Title: HSD17B12 – Very-long-chain 3-oxoacyl-CoA reductase in Macaca fascicularis

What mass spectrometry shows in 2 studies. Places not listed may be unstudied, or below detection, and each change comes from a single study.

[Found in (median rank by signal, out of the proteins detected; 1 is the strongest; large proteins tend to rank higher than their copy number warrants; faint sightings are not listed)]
- spinal cord | #460 of 5200 (1 study)
- cerebral cortex | #660 of 5300 (1 study)
- liver | #1500 of 4300 (1 study)